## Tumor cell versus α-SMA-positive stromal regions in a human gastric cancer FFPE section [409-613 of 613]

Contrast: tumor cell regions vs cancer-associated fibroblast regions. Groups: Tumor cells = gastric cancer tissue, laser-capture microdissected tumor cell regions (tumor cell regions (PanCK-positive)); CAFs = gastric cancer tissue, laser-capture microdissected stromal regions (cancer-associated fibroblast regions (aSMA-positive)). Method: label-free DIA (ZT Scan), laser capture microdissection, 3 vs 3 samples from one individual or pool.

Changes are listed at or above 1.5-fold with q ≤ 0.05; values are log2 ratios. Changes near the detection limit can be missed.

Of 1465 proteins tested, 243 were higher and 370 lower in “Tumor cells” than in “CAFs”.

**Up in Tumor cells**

| gene | accession | description | log2 fold change | q |
| --- | --- | --- | --- | --- |
| IDH3A | P50213 | Isocitrate dehydrogenase [NAD] subunit alpha, mitochondrial | +0.8 | 0.004 |
| FAM120A | Q9NZB2 | Constitutive coactivator of PPAR-gamma-like protein 1 | +0.8 | 0.01 |
| DLST | P36957 | Dihydrolipoyllysine-residue succinyltransferase component of 2-oxoglutarate dehydrogenase complex, mitochondrial | +0.8 | 0.002 |
| KARS1 | Q15046 | Lysine--tRNA ligase | +0.8 | 0.003 |
| LPCAT1 | Q8NF37 | Lysophosphatidylcholine acyltransferase 1 | +0.8 | 0.03 |
| ARCN1 | P48444 | Coatomer subunit delta | +0.8 | 0.004 |
| RCC2 | Q9P258 | Protein RCC2 | +0.8 | 0.007 |
| IARS1 | P41252 | Isoleucine--tRNA ligase, cytoplasmic | +0.8 | 0.007 |
| SUCLG2 | Q96I99 | Succinate--CoA ligase [GDP-forming] subunit beta, mitochondrial | +0.8 | 0.006 |
| SCARB2 | Q14108 | Lysosome membrane protein 2 | +0.7 | 0.003 |
| SERPINB1 | P30740 | Leukocyte elastase inhibitor | +0.7 | 0.009 |
| RRBP1 | Q9P2E9 | Ribosome-binding protein 1 | +0.7 | 0.006 |
| PARP1 | P09874 | Poly [ADP-ribose] polymerase 1 | +0.7 | 0.02 |
| HLA-DRA | P01903 | HLA class II histocompatibility antigen, DR alpha chain | +0.7 | 0.02 |
| EIF3B | P55884 | Eukaryotic translation initiation factor 3 subunit B | +0.7 | 0.05 |
| CAPG | P40121 | Macrophage-capping protein | +0.7 | 0.03 |
| RRAGA | Q7L523 | Ras-related GTP-binding protein A | +0.7 | 0.02 |
| XRCC5 | P13010 | X-ray repair cross-complementing protein 5 | +0.7 | 0.008 |
| CYP27A1 | Q02318 | Sterol 26-hydroxylase, mitochondrial | +0.7 | 0.02 |
| SLC25A13 | Q9UJS0 | Electrogenic aspartate/glutamate antiporter SLC25A13, mitochondrial | +0.7 | 0.002 |
| ACADVL | P49748 | Very long-chain specific acyl-CoA dehydrogenase, mitochondrial | +0.7 | 0.003 |
| HSD17B10 | Q99714 | 3-hydroxyacyl-CoA dehydrogenase type-2 | +0.7 | 0.007 |
| PA2G4 | Q9UQ80 | Proliferation-associated protein 2G4 | +0.7 | 0.003 |
| NUP210 | Q8TEM1 | Nuclear pore membrane glycoprotein 210 | +0.7 | 0.05 |
| DHRS7 | Q9Y394 | Dehydrogenase/reductase SDR family member 7 | +0.7 | 0.01 |
| PLEC | Q15149 | Plectin | +0.7 | 0.005 |
| SNU13 | P55769 | NHP2-like protein 1 | +0.7 | 0.02 |
| CCT6A | P40227 | T-complex protein 1 subunit zeta | +0.7 | 0.01 |
| COMT | P21964 | Catechol O-methyltransferase | +0.7 | 0.007 |
| HADHA | P40939 | Trifunctional enzyme subunit alpha, mitochondrial | +0.7 | 0.003 |
| ACAA2 | P42765 | 3-ketoacyl-CoA thiolase, mitochondrial | +0.7 | 0.006 |
| ARL8B | Q9NVJ2 | ADP-ribosylation factor-like protein 8B | +0.7 | 0.005 |
| CHCHD3 | Q9NX63 | MICOS complex subunit MIC19 | +0.7 | 0.007 |
| EPRS1 | P07814 | Bifunctional glutamate/proline--tRNA ligase | +0.7 | 0.006 |
| UGP2 | Q16851 | UTP--glucose-1-phosphate uridylyltransferase | +0.7 | 0.003 |
| PTBP1 | P26599 | Polypyrimidine tract-binding protein 1 | +0.7 | 0.005 |
| ILF2 | Q12905 | Interleukin enhancer-binding factor 2 | +0.7 | 0.007 |
| CCT3 | P49368 | T-complex protein 1 subunit gamma | +0.7 | 0.002 |
| CCT4 | P50991 | T-complex protein 1 subunit delta | +0.7 | 0.008 |
| VCP | P55072 | Transitional endoplasmic reticulum ATPase | +0.7 | 0.007 |
| ANP32A | P39687 | Acidic leucine-rich nuclear phosphoprotein 32 family member A | +0.6 | 0.03 |
| AP1M2 | Q9Y6Q5 | AP-1 complex subunit mu-2 | +0.6 | 0.02 |
| NOP58 | Q9Y2X3 | Nucleolar protein 58 | +0.6 | 0.02 |
| LAMTOR1 | Q6IAA8 | Ragulator complex protein LAMTOR1 | +0.6 | 0.04 |
| UQCRC1 | P31930 | Cytochrome b-c1 complex subunit 1, mitochondrial | +0.6 | 0.008 |
| RAB6A | P20340 | Ras-related protein Rab-6A | +0.6 | 0.02 |
| RAB14 | P61106 | Ras-related protein Rab-14 | +0.6 | 0.02 |
| NOP56 | O00567 | Nucleolar protein 56 | +0.6 | 0.01 |
| P4HB | P07237 | Protein disulfide-isomerase | +0.6 | 0.004 |
| HSPA5 | P11021 | Endoplasmic reticulum chaperone BiP | +0.6 | 0.01 |
| GFUS | Q13630 | GDP-L-fucose synthase | +0.6 | 0.02 |
| DNM1L | O00429 | Dynamin-1-like protein | +0.6 | 0.006 |
| PSMC3 | P17980 | 26S proteasome regulatory subunit 6A | +0.6 | 0.008 |
| MGST3 | O14880 | Glutathione S-transferase 3, mitochondrial | +0.6 | 0.04 |
| PSMC2 | P35998 | 26S proteasome regulatory subunit 7 | +0.6 | 0.03 |
| HSP90AB1 | P08238 | Heat shock protein HSP 90-beta | +0.6 | 0.006 |
| PDIA6 | Q15084 | Protein disulfide-isomerase A6 | +0.6 | 0.004 |
| ETF1 | P62495 | Eukaryotic peptide chain release factor subunit 1 | +0.6 | 0.03 |
| OLA1 | Q9NTK5 | Obg-like ATPase 1 | +0.6 | 0.02 |

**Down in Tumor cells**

| gene | protein id | protein | log2 fold change | q |
| --- | --- | --- | --- | --- |
| PHGDH | O43175 | D-3-phosphoglycerate dehydrogenase | -1.5 | 0.01 |
| MYO1D | O94832 | Unconventional myosin-Id | -1.5 | 0.005 |
| LAMB2 | P55268 | Laminin subunit beta-2 | -1.5 | 0.04 |
| ORM1 | P02763 | Alpha-1-acid glycoprotein 1 | -1.5 | 0.02 |
| TNXB | P22105 | Tenascin-X | -1.5 | 0.02 |
| TMEM109 | Q9BVC6 | Voltage-gated monoatomic cation channel TMEM109 | -1.5 | 0.001 |
| NME1 | P15531 | Nucleoside diphosphate kinase A | -1.5 | 0.007 |
| TXNDC5 | Q8NBS9 | Thioredoxin domain-containing protein 5 | -1.5 | 0.0001 |
| H2BC20P/H2BC19P | Q6DN03 | Putative histone H2B type 2-C | -1.5 | 0.006 |
| LDHB | P07195 | L-lactate dehydrogenase B chain | -1.5 | 0.0007 |
| SARS1 | P49591 | Serine--tRNA ligase, cytoplasmic | -1.5 | 0.003 |
| H2AC4/H2AC25/H2AC6 | P04908 | Histone H2A type 1-B/E | -1.5 | 0.0002 |
| APRT | P07741 | Adenine phosphoribosyltransferase | -1.5 | 0.004 |
| A1BG | P04217 | Alpha-1B-glycoprotein | -1.4 | 0.0003 |
| GNAI2 | P04899 | Guanine nucleotide-binding protein G(i) subunit alpha-2 | -1.4 | 0.0001 |
| APOE | P02649 | Apolipoprotein E | -1.4 | 0.005 |
| H2AZ1/H2AZ2 | P0C0S5 | Histone H2A.Z | -1.4 | 0.0002 |
| H1-0 | P07305 | Histone H1.0 | -1.4 | 0.0005 |
| DDAH2 | O95865 | Putative hydrolase DDAH2 | -1.4 | 0.001 |
| NAMPT | P43490 | Nicotinamide phosphoribosyltransferase | -1.4 | 0.003 |
| SH3PXD2A | Q5TCZ1 | SH3 and PX domain-containing protein 2A | -1.3 | 0.006 |
| MYH10 | P35580 | Myosin-10 | -1.3 | 0.0004 |
| CORO1A | P31146 | Coronin-1A | -1.3 | 0.001 |
| GSTM3 | P21266 | Glutathione S-transferase Mu 3 | -1.3 | 0.001 |
| RNH1 | P13489 | Ribonuclease inhibitor | -1.3 | 0.001 |
| CD44 | P16070 | CD44 antigen | -1.3 | 0.002 |
| CP | P00450 | Ceruloplasmin | -1.3 | 0.001 |
| FSCN1 | Q16658 | Fascin | -1.3 | 0.009 |
| H3-7 | Q5TEC6 | Histone H3-7 | -1.3 | 0.004 |
| HMGB1 | P09429 | High mobility group protein B1 | -1.3 | 0.02 |
| TMSB10 | P63313 | Thymosin beta-10 | -1.3 | 0.04 |
| PTPRC | P08575 | Receptor-type tyrosine-protein phosphatase C | -1.3 | 0.05 |
| MXRA5 | Q9NR99 | Matrix-remodeling-associated protein 5 | -1.3 | 0.009 |
| GNG12 | Q9UBI6 | Guanine nucleotide-binding protein G(I)/G(S)/G(O) subunit gamma-12 | -1.3 | 0.0009 |
| H2BC12/H2BC5/H2BC4/… | O60814 | Histone H2B type 1-K | -1.3 | 0.0002 |
| TSN | Q15631 | Translin | -1.3 | 0.02 |
| H2BC1 | Q96A08 | Histone H2B type 1-A | -1.3 | 0.0007 |
| KCTD12 | Q96CX2 | BTB/POZ domain-containing protein KCTD12 | -1.3 | 0.002 |
| H4C1 | P62805 | Histone H4 | -1.3 | 0.0002 |
| GGT5 | P36269 | Glutathione hydrolase 5 proenzyme | -1.2 | 0.03 |
| TMPO | P42167 | Lamina-associated polypeptide 2, isoforms beta/gamma | -1.2 | 0.002 |
| IGHV3-30/IGHV3-30-5 | P01768 | Immunoglobulin heavy variable 3-30 | -1.2 | 0.003 |
| H3C1 | P68431 | Histone H3.1 | -1.2 | 0.0005 |
| APOA4 | P06727 | Apolipoprotein A-IV | -1.2 | 0.001 |
| PFN1 | P07737 | Profilin-1 | -1.2 | 0.0003 |
| ARHGDIB | P52566 | Rho GDP-dissociation inhibitor 2 | -1.2 | 0.004 |
| SEPTIN6 | Q14141 | Septin-6 | -1.2 | 0.002 |
| GCA | P28676 | Grancalcin | -1.2 | 0.008 |
| RAC1 | P63000 | Ras-related C3 botulinum toxin substrate 1 | -1.2 | 0.0008 |
| HSPB1 | P04792 | Heat shock protein beta-1 | -1.2 | 0.001 |
| CAPNS1 | P04632 | Calpain small subunit 1 | -1.2 | 0.0004 |
| MSN | P26038 | Moesin | -1.2 | 0.0004 |
| TMSB4X | P62328 | Thymosin beta-4 | -1.1 | 0.008 |
| RAP1B | P61224 | Ras-related protein Rap-1b | -1.1 | 0.0004 |
| UBE2N | P61088 | Ubiquitin-conjugating enzyme E2 N | -1.1 | 0.001 |
| ESYT2 | A0FGR8 | Extended synaptotagmin-2 | -1.1 | 0.004 |
| GNAI3 | P08754 | Guanine nucleotide-binding protein G(i) subunit alpha-3 | -1.1 | 0.02 |
| SEPTIN2 | Q15019 | Septin-2 | -1.1 | 0.0004 |
| C7 | P10643 | Complement component C7 | -1.1 | 0.001 |
| LANCL1 | O43813 | Glutathione S-transferase LANCL1 | -1.1 | 0.001 |
| ARL6IP5 | O75915 | PRA1 family protein 3 | -1.1 | 0.0008 |
| ANXA5 | P08758 | Annexin A5 | -1.1 | 0.0007 |
| GNB2 | P62879 | Guanine nucleotide-binding protein G(I)/G(S)/G(T) subunit beta-2 | -1.1 | 0.001 |
| TAGLN2 | P37802 | Transgelin-2 | -1.0 | 0.0008 |
| SPCS2 | Q15005 | Signal peptidase complex subunit 2 | -1.0 | 0.001 |
| EPB41L2 | O43491 | Band 4.1-like protein 2 | -1.0 | 0.05 |
| HADH | Q16836 | Hydroxyacyl-coenzyme A dehydrogenase, mitochondrial | -1.0 | 0.003 |
| PYCARD | Q9ULZ3 | Apoptosis-associated speck-like protein containing a CARD | -1.0 | 0.008 |
| H3-3A | P84243 | Histone H3.3 | -1.0 | 0.004 |
| PLS3 | P13797 | Plastin-3 | -1.0 | 0.008 |
| HSP90B1 | P14625 | Endoplasmin | -1.0 | 0.0009 |
| LCP1 | P13796 | Plastin-2 | -1.0 | 0.0006 |
| PITHD1 | Q9GZP4 | PITH domain-containing protein 1 | -1.0 | 0.02 |
| LXN | Q9BS40 | Latexin | -1.0 | 0.03 |
| PAFAH1B2 | P68402 | Platelet-activating factor acetylhydrolase IB subunit alpha2 | -1.0 | 0.003 |
| TUBB6 | Q9BUF5 | Tubulin beta-6 chain | -1.0 | 0.009 |
| PGM1 | P36871 | Phosphoglucomutase-1 | -1.0 | 0.006 |
| ELMO1 | Q92556 | Engulfment and cell motility protein 1 | -1.0 | 0.004 |
| COL12A1 | Q99715 | Collagen alpha-1(XII) chain | -1.0 | 0.02 |
| RDX | P35241 | Radixin | -1.0 | 0.003 |
| PRKACA | P17612 | cAMP-dependent protein kinase catalytic subunit alpha | -1.0 | 0.05 |
| NAP1L4 | Q99733 | Nucleosome assembly protein 1-like 4 | -0.9 | 0.008 |
| GNAS | P63092 | Guanine nucleotide-binding protein G(s) subunit alpha isoforms short | -0.9 | 0.02 |
| LDHA | P00338 | L-lactate dehydrogenase A chain | -0.9 | 0.003 |
| SEPTIN7 | Q16181 | Septin-7 | -0.9 | 0.01 |
| PGLS | O95336 | 6-phosphogluconolactonase | -0.9 | 0.002 |
| SAR1B | Q9Y6B6 | Small COPII coat GTPase SAR1B | -0.9 | 0.03 |
| CKB | P12277 | Creatine kinase B-type | -0.9 | 0.02 |
| GSN | P06396 | Gelsolin | -0.9 | 0.005 |
| GNB1 | P62873 | Guanine nucleotide-binding protein G(I)/G(S)/G(T) subunit beta-1 | -0.9 | 0.004 |
| TUBB | P07437 | Tubulin beta chain | -0.9 | 0.001 |
| CTSG | P08311 | Cathepsin G | -0.9 | 0.03 |
| SH3BGRL3 | Q9H299 | SH3 domain-binding glutamic acid-rich-like protein 3 | -0.9 | 0.004 |
| RIC8A | Q9NPQ8 | Chaperone Ric-8A | -0.9 | 0.006 |
| WARS1 | P23381 | Tryptophan--tRNA ligase, cytoplasmic | -0.9 | 0.001 |
| SBDS | Q9Y3A5 | Ribosome maturation protein SBDS | -0.8 | 0.01 |
| GPI | P06744 | Glucose-6-phosphate isomerase | -0.8 | 0.0009 |
| AHNAK | Q09666 | Neuroblast differentiation-associated protein AHNAK | -0.8 | 0.007 |
| SUN2 | Q9UH99 | SUN domain-containing protein 2 | -0.8 | 0.02 |
| AKR1B1 | P15121 | Aldo-keto reductase family 1 member B1 | -0.8 | 0.002 |
| SAMHD1 | Q9Y3Z3 | Deoxynucleoside triphosphate triphosphohydrolase SAMHD1 | -0.8 | 0.01 |
| ARHGAP1 | Q07960 | Rho GTPase-activating protein 1 | -0.8 | 0.003 |
| PIP4K2A | P48426 | Phosphatidylinositol 5-phosphate 4-kinase type-2 alpha | -0.8 | 0.05 |
| SERPINB9 | P50453 | Serpin B9 | -0.8 | 0.03 |
| UBE2V1 | Q13404 | Ubiquitin-conjugating enzyme E2 variant 1 | -0.8 | 0.04 |
| AIP | O00170 | AH receptor-interacting protein | -0.8 | 0.03 |
| VWA5A | O00534 | von Willebrand factor A domain-containing protein 5A | -0.8 | 0.01 |
| HNRNPH3 | P31942 | Heterogeneous nuclear ribonucleoprotein H3 | -0.8 | 0.01 |
| FTL | P02792 | Ferritin light chain | -0.8 | 0.01 |
| TUBA3C/TUBA3D | P0DPH7 | Tubulin alpha-3C chain | -0.8 | 0.009 |
| EHD1 | Q9H4M9 | EH domain-containing protein 1 | -0.7 | 0.009 |
| ARPC3 | O15145 | Actin-related protein 2/3 complex subunit 3 | -0.7 | 0.02 |
| PPP1CA | P62136 | Serine/threonine-protein phosphatase PP1-alpha catalytic subunit | -0.7 | 0.009 |
| SERPINH1 | P50454 | Serpin H1 | -0.7 | 0.004 |
| PPP1CB | P62140 | Serine/threonine-protein phosphatase PP1-beta catalytic subunit | -0.7 | 0.02 |
| PPP3CB | P16298 | Serine/threonine-protein phosphatase 2B catalytic subunit beta isoform | -0.7 | 0.02 |
| CBR1 | P16152 | Carbonyl reductase [NADPH] 1 | -0.7 | 0.002 |
| FERMT3 | Q86UX7 | Fermitin family homolog 3 | -0.7 | 0.02 |
| SNX6 | Q9UNH7 | Sorting nexin-6 | -0.7 | 0.04 |
| AP2A2 | O94973 | AP-2 complex subunit alpha-2 | -0.7 | 0.004 |
| SEC23A | Q15436 | Protein transport protein Sec23A | -0.7 | 0.008 |
| AP2S1 | P53680 | AP-2 complex subunit sigma | -0.7 | 0.02 |
| LAP3 | P28838 | Cytosol aminopeptidase | -0.7 | 0.002 |
| MIF | P14174 | Macrophage migration inhibitory factor | -0.7 | 0.003 |
| HDHD2 | Q9H0R4 | Haloacid dehalogenase-like hydrolase domain-containing protein 2 | -0.7 | 0.05 |
| AP2M1 | Q96CW1 | AP-2 complex subunit mu | -0.7 | 0.003 |
| ALDOC | P09972 | Fructose-bisphosphate aldolase C | -0.7 | 0.05 |
| GLO1 | Q04760 | Lactoylglutathione lyase | -0.7 | 0.006 |
| CKAP4 | Q07065 | Cytoskeleton-associated protein 4 | -0.7 | 0.004 |
| CAPN2 | P17655 | Calpain-2 catalytic subunit | -0.7 | 0.002 |
| MYH9 | P35579 | Myosin-9 | -0.7 | 0.004 |
| NUMA1 | Q14980 | Nuclear mitotic apparatus protein 1 | -0.7 | 0.007 |
| FKBP9 | O95302 | Peptidyl-prolyl cis-trans isomerase FKBP9 | -0.7 | 0.03 |
| PGRMC2 | O15173 | Membrane-associated progesterone receptor component 2 | -0.7 | 0.02 |
| CSK | P41240 | Tyrosine-protein kinase CSK | -0.7 | 0.02 |
| GMPPB | Q9Y5P6 | Mannose-1-phosphate guanylyltransferase catalytic subunit beta | -0.7 | 0.04 |
| EML2 | O95834 | Echinoderm microtubule-associated protein-like 2 | -0.7 | 0.007 |
| PURA | Q00577 | Transcriptional activator protein Pur-alpha | -0.7 | 0.008 |
| TYMP | P19971 | Thymidine phosphorylase | -0.6 | 0.002 |
| AK1 | P00568 | Adenylate kinase isoenzyme 1 | -0.6 | 0.04 |
| PDLIM1 | O00151 | PDZ and LIM domain protein 1 | -0.6 | 0.02 |
| BLVRB | P30043 | Flavin reductase (NADPH) | -0.6 | 0.03 |
| ST13/ST13P5 | P50502 | Hsc70-interacting protein | -0.6 | 0.03 |
| GLS | O94925 | Glutaminase kidney isoform, mitochondrial | -0.6 | 0.01 |
| ANXA11 | P50995 | Annexin A11 | -0.6 | 0.006 |
| PCMT1 | P22061 | Protein-L-isoaspartate(D-aspartate) O-methyltransferase | -0.6 | 0.02 |